# Mycolicibacterium smegmatis rpoB – DNA-directed RNA polymerase subunit beta

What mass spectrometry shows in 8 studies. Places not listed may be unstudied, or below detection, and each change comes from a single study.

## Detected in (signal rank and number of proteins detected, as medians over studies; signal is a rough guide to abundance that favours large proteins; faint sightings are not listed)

• cultured cells — #64 of 2800 (7 studies, 2 to 820)

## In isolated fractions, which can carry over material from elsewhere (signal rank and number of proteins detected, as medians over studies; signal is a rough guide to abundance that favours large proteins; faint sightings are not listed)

• cultured cells, soluble fraction — #20 of 1600 (1 study)
• cultured cells, ribosomes — #75 of 3100 (1 study)